Title: XP_017295919.1 60S ribosomal protein L12 isoform X1, Kryptolebias marmoratus

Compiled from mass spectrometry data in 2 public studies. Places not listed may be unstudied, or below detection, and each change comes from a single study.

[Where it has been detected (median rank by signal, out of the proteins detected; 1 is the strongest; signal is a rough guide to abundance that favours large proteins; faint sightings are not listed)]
  liver — #68 of 800 (1 study)
  gonad — #120 of 370 (1 study)
  forebrain — #610 of 1200 (1 study)